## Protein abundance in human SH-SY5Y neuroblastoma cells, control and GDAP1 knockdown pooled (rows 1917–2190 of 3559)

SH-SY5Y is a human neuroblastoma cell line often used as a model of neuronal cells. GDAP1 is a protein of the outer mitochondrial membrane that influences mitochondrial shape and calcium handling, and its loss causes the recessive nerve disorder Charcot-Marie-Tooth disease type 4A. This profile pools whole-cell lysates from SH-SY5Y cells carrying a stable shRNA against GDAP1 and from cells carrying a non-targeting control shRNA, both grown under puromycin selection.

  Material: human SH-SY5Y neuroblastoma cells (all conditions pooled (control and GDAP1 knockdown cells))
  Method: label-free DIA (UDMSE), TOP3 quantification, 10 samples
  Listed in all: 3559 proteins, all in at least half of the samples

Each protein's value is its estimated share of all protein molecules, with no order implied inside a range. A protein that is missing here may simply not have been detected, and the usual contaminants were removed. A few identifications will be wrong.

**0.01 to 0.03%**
4-aminobutyrate aminotransferase, mitochondrial (ABAT); Long-chain-fatty-acid--CoA ligase 4 (ACSL4); Actin-related protein 10 (ACTR10); Gamma-adducin (ADD3); Axin interactor, dorsalization-associated protein (AIDA); Angiomotin-like protein 1 (AMOTL1); AP-2 complex subunit alpha-1 (AP2A1); AT-rich interactive domain-containing protein 4B (ARID4B); ADP-ribosylation factor-like protein 1 (ARL1); ADP-ribosylation factor-like protein 2 (ARL2); ADP-ribosylation factor-like protein 6-interacting protein 4 (ARL6IP4); LisH domain-containing protein ARMC9 (ARMC9); Arsenite methyltransferase (AS3MT); Arf-GAP with SH3 domain, ANK repeat and PH domain-containing protein 1 (ASAP1); Atlastin-1 (ATL1); Sodium/potassium-transporting ATPase subunit beta-3 (ATP1B3); Plasma membrane calcium-transporting ATPase 4 (ATP2B4); ATP synthase peripheral stalk subunit F6, mitochondrial (ATP5PF); BAG family molecular chaperone regulator 2 (BAG2); BRCA2 and CDKN1A-interacting protein (BCCIP); Flavin reductase (NADPH) (BLVRB); Nucleosome-remodeling factor subunit BPTF (BPTF).
18S rRNA (guanine-N(7))-methyltransferase (BUD23); Bystin (BYSL); Voltage-dependent calcium channel subunit alpha-2/delta-2 (CACNA2D2); Coiled-coil domain-containing protein 186 (CCDC186); CD81 antigen (CD81); Cyclin-dependent kinase 11A (CDK11A); Cell cycle exit and neuronal differentiation protein 1 (CEND1); Centrosomal protein of 131 kDa (CEP131); Chromodomain-helicase-DNA-binding protein 1 (CHD1); Probable cytosolic iron-sulfur protein assembly protein CIAO1 (CIAO1); Anamorsin (CIAPIN1); Cyclin-dependent kinases regulatory subunit 1 (CKS1B); CLIP-associating protein 2 (CLASP2); Clathrin light chain A (CLTA); Contactin-1 (CNTN1); Carboxypeptidase D (CPD); Casein kinase II subunit alpha' (CSNK2A2); Cysteine and glycine-rich protein 2 (CSRP2); Cleavage stimulation factor subunit 2 (CSTF2); Beta-catenin-like protein 1 (CTNNBL1); CTP synthase 2 (CTPS2); Cullin-5 (CUL5).
Cytochrome P450 7B1 (CYP7B1); Deoxycytidine kinase (DCK); Death-inducer obliterator 1 (DIDO1); Protein delta homolog 1 (DLK1); Dual specificity protein phosphatase 3 (DUSP3); Proteasome adapter and scaffold protein ECM29 (ECPAS); Enhancer of mRNA-decapping protein 4 (EDC4); Erlin-1 (ERLIN1); Exosome complex component RRP4 (EXOSC2); Exosome complex component RRP45 (EXOSC9); FAS-associated factor 1 (FAF1); RNA-binding protein FXR2 (FXR2); UDP-glucose 4-epimerase (GALE); Galactokinase (GALK1); H/ACA ribonucleoprotein complex subunit 1 (GAR1); Dynein regulatory complex subunit 4 (GAS8); Lysosomal acid glucosylceramidase (GBA1); Golgi to ER traffic protein 4 homolog (GET4); ARF GTPase-activating protein GIT1 (GIT1); Glutaredoxin-1 (GLRX); Guanine nucleotide-binding protein G(i) subunit alpha-1 (GNAI1); Guanine nucleotide-binding protein G(q) subunit alpha (GNAQ).
Guanine nucleotide-binding protein G(I)/G(S)/G(O) subunit gamma-12 (GNG12); Glucosamine 6-phosphate N-acetyltransferase (GNPNAT1); Golgi phosphoprotein 3 (GOLPH3); Glycerol-3-phosphate dehydrogenase, mitochondrial (GPD2); GRIP1-associated protein 1 (GRIPAP1); GTP-binding protein 4 (GTPBP4); Holocytochrome c-type synthase (HCCS); Host cell factor 1 (HCFC1); Heterogeneous nuclear ribonucleoprotein L-like (HNRNPLL); Histone PARylation factor 1 (HPF1); Putative heat shock protein HSP 90-beta-3 (HSP90AB3P); Heat shock 70 kDa protein 1-like (HSPA1L); Insulin-like growth factor-binding protein 2 (IGFBP2); 2-hydroxyacyl-CoA lyase 2 (ILVBL); Integrator complex subunit 1 (INTS1); Pre-mRNA-splicing factor ISY1 homolog (ISY1); Integrin alpha-1 (ITGA1); Histone acetyltransferase KAT2B (KAT2B); Lysine-specific histone demethylase 1A (KDM1A); Lysine-specific demethylase 5A (KDM5A); Kinesin-like protein KIF1A (KIF1A); Laminin subunit gamma-1 (LAMC1).
Lysosome-associated membrane glycoprotein 2 (LAMP2); LanC-like protein 2 (LANCL2); La-related protein 7 (LARP7); Lipid droplet-associated hydrolase (LDAH); Cell growth-regulating nucleolar protein (LYAR); Acyl-protein thioesterase 1 (LYPLA1); Protein LZIC (LZIC); Probable guanine nucleotide exchange factor MCF2L2 (MCF2L2); Malignant T-cell-amplified sequence 1 (MCTS1); Mediator of DNA damage checkpoint protein 1 (MDC1); MAX gene-associated protein (MGA); Multiple inositol polyphosphate phosphatase 1 (MINPP1); Proliferation marker protein Ki-67 (MKI67); MOB-like protein phocein (MOB4); Mannosyl-oligosaccharide glucosidase (MOGS); C-type mannose receptor 2 (MRC2); Large ribosomal subunit protein bL28m (MRPL28); Large ribosomal subunit protein uL30m (MRPL30); Large ribosomal subunit protein mL37 (MRPL37); Small ribosomal subunit protein mS31 (MRPS31); Exosome RNA helicase MTR4 (MTREX); Metaxin-1 (MTX1).
Mevalonate kinase (MVK); Myeloid-derived growth factor (MYDGF); Myosin-2 (MYH2); Unconventional myosin-Vb (MYO5B); Unconventional myosin-VIIa (MYO7A); N-acetylneuraminate-9-phosphate synthase (NANS); RNA cytidine acetyltransferase (NAT10); Nck-associated protein 1 (NCKAP1); BOS complex subunit NCLN (NCLN); NADH dehydrogenase [ubiquinone] 1 alpha subcomplex subunit 8 (NDUFA8); NADH dehydrogenase [ubiquinone] 1 beta subcomplex subunit 10 (NDUFB10); NHL repeat-containing protein 2 (NHLRC2); MKI67 FHA domain-interacting nucleolar phosphoprotein (NIFK); Ninein (NIN); Ninein-like protein (NINL); Nipped-B-like protein (NIPBL); Protein NipSnap homolog 2 (NIPSNAP2); NACHT, LRR and PYD domains-containing protein 10 (NLRP10); Nucleoside diphosphate kinase, mitochondrial (NME4); Nitric oxide synthase 1 (NOS1); NAD(P)H dehydrogenase [quinone] 1 (NQO1); Cytosolic 5'-nucleotidase 1A (NT5C1A).
Nuclear pore complex protein Nup133 (NUP133); Nuclear pore membrane glycoprotein 210 (NUP210); OCIA domain-containing protein 1 (OCIAD1); 2-oxoglutarate dehydrogenase complex component E1 (OGDH); Oxysterol-binding protein 1 (OSBP); Esterase OVCA2 (OVCA2); Polyadenylate-binding protein-interacting protein 1 (PAIP1); Pyruvate carboxylase, mitochondrial (PC); Poly(rC)-binding protein 3 (PCBP3); Pecanex-like protein 3 (PCNX3); Prenylcysteine oxidase 1 (PCYOX1); Protein RRP5 homolog (PDCD11); Programmed cell death protein 6 (PDCD6); Cone cGMP-specific 3',5'-cyclic phosphodiesterase subunit alpha' (PDE6C); PDZ and LIM domain protein 5 (PDLIM5); Chronophin (PDXP); Proline-, glutamic acid- and leucine-rich protein 1 (PELP1); Pescadillo homolog (PES1); Prefoldin subunit 1 (PFDN1); Phosphoacetylglucosamine mutase (PGM3); Glycerol-3-phosphate phosphatase (PGP); PH domain leucine-rich repeat-containing protein phosphatase 2 (PHLPP2).
Phosphatidylinositol transfer protein alpha isoform (PITPNA); Serine/threonine-protein kinase N3 (PKN3); Pleckstrin homology domain-containing family A member 6 (PLEKHA6); Pleckstrin homology domain-containing family H member 1 (PLEKHH1); Pleiotropic regulator 1 (PLRG1); Mitochondrial-processing peptidase subunit beta (PMPCB); Serum paraoxonase/arylesterase 2 (PON2); Putative beta-actin-like protein 3 (POTEKP); Protein phosphatase 1 regulatory subunit 12A (PPP1R12A); Serine/threonine-protein phosphatase 6 catalytic subunit (PPP6C); Lysosomal Pro-X carboxypeptidase (PRCP); U4/U6 small nuclear ribonucleoprotein Prp31 (PRPF31); Phosphoribosyl pyrophosphate synthase-associated protein 2 (PRPSAP2); Protein PRRC2C (PRRC2C); 26S proteasome non-ATPase regulatory subunit 5 (PSMD5); Inactive tyrosine-protein kinase 7 (PTK7); Transcriptional regulator protein Pur-beta (PURB); Ras-related protein Rab-13 (RAB13); Rab3 GTPase-activating protein catalytic subunit (RAB3GAP1); Ras-related protein Rab-6A (RAB6A); Ras-related protein Rab-6B (RAB6B); Ran-binding protein 6 (RANBP6).
Ran GTPase-activating protein 1 (RANGAP1); Ras-related protein Rap-1A (RAP1A); Rap1 GTPase-GDP dissociation stimulator 1 (RAP1GDS1); RB1-inducible coiled-coil protein 1 (RB1CC1); RNA-binding protein 10 (RBM10); RNA-binding protein 12 (RBM12); RNA-binding protein 28 (RBM28); RNA-binding protein 34 (RBM34); Reticulocalbin-1 (RCN1); Transcription factor p65 (RELA); DNA polymerase zeta catalytic subunit (REV3L); Replication factor C subunit 4 (RFC4); Chaperone Ric-8A (RIC8A); RING finger protein 17 (RNF17); E3 ubiquitin-protein ligase BRE1B (RNF40); Roundabout homolog 1 (ROBO1); Replication protein A 14 kDa subunit (RPA3); RNA polymerase II-associated protein 3 (RPAP3); Regulation of nuclear pre-mRNA domain-containing protein 1A (RPRD1A); Ribonucleoside-diphosphate reductase subunit M2 (RRM2); Probable ribosome biogenesis protein RLP24 (RSL24D1); Reticulon-3 (RTN3).
RUN and FYVE domain-containing protein 1 (RUFY1); Histone deacetylase complex subunit SAP18 (SAP18); SAP30-binding protein (SAP30BP); Small COPII coat GTPase SAR1A (SAR1A); Secretory carrier-associated membrane protein 1 (SCAMP1); Sec1 family domain-containing protein 1 (SCFD1); SEC23-interacting protein (SEC23IP); Splicing factor 3A subunit 2 (SF3A2); Ski-like protein (SKIL); Monocarboxylate transporter 1 (SLC16A1); Mitochondrial dicarboxylate carrier (SLC25A10); SWI/SNF-related matrix-associated actin-dependent regulator of chromatin subfamily A member 1 (SMARCA1); SWI/SNF complex subunit SMARCC1 (SMARCC1); SWI/SNF-related matrix-associated actin-dependent regulator of chromatin subfamily D member 1 (SMARCD1); Synaptosomal-associated protein 25 (SNAP25); Synaptosomal-associated protein 29 (SNAP29); U2 small nuclear ribonucleoprotein A' (SNRPA1); Superoxide dismutase [Mn], mitochondrial (SOD2); Protein SON (SON); Son of sevenless homolog 2 (SOS2); Nuclear autoantigen Sp-100 (SP100); Sperm flagellar protein 2 (SPEF2).
SRSF protein kinase 2 (SRPK2); Serine/arginine-rich splicing factor 11 (SRSF11); Serine/arginine-rich splicing factor 4 (SRSF4); STE20/SPS1-related proline-alanine-rich protein kinase (STK39); Striatin (STRN); Inactive C-alpha-formylglycine-generating enzyme 2 (SUMF2); Small ubiquitin-related modifier 1 (SUMO1); Transcription elongation factor SPT6 (SUPT6H); Tubulin-specific chaperone C (TBCC); F-box-like/WD repeat-containing protein TBL1XR1 (TBL1XR1); Transducin beta-like protein 2 (TBL2); Transducin beta-like protein 3 (TBL3); Transcription factor 4 (TCF4); Tudor domain-containing protein 15 (TDRD15); Tissue factor pathway inhibitor 2 (TFPI2); THUMP domain-containing protein 1 (THUMPD1); Rho guanine nucleotide exchange factor TIAM1 (TIAM1); Fructose-2,6-bisphosphatase TIGAR (TIGAR); Mitochondrial import inner membrane translocase subunit Tim9 (TIMM9); Complex I assembly factor TIMMDC1, mitochondrial (TIMMDC1); Triokinase/FMN cyclase (TKFC); Talin-2 (TLN2).
Transmembrane 9 superfamily member 3 (TM9SF3); Transmembrane protein 230 (TMEM230); Transmembrane protein 43 (TMEM43); Tropomodulin-3 (TMOD3); Protein disulfide-isomerase TMX3 (TMX3); Transportin-2 (TNPO2); DNA topoisomerase 2-alpha (TOP2A); Protein TOPAZ1 (TOPAZ1); Tripeptidyl-peptidase 1 (TPP1); Transient receptor potential cation channel subfamily M member 1 (TRPM1); Testis-specific Y-encoded-like protein 5 (TSPYL5); Tetratricopeptide repeat protein 14 (TTC14); Tubulin gamma-1 chain (TUBG1); Ubiquitin-conjugating enzyme E2 E1 (UBE2E1); Ubiquilin-1 (UBQLN1); Ubiquilin-4 (UBQLN4); Putative E3 ubiquitin-protein ligase UBR7 (UBR7); Ubiquitin-fold modifier 1 (UFM1); UTP--glucose-1-phosphate uridylyltransferase (UGP2); Uridine 5'-monophosphate synthase (UMPS); Cytochrome b-c1 complex subunit 9 (UQCR10); Cytochrome b-c1 complex subunit 7 (UQCRB).
Vesicle-associated membrane protein 7 (VAMP7); Vacuolar protein sorting-associated protein 28 homolog (VPS28); Methylosome protein WDR77 (WDR77); Contaminant, Monster Antibody Chain (X99999); Zinc finger CCCH domain-containing protein 15 (ZC3H15); Zinc finger CCCH domain-containing protein 18 (ZC3H18); Zinc finger CCCH-type antiviral protein 1 (ZC3HAV1); Zinc finger RNA-binding protein (ZFR); Zinc finger protein 292 (ZNF292); DBIRD complex subunit ZNF326 (ZNF326).